Title: A0ABI7X151 – Ig-like domain-containing protein, Felis catus

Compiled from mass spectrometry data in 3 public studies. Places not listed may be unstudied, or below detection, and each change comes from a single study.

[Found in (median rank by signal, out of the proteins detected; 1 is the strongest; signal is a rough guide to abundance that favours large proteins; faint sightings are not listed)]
blood serum; #63 of 140 (1 study)
renal medulla; #1100 of 2400 (1 study)
brain; #930 of 1300 (1 study)
renal cortex; #1700 of 2600 (1 study)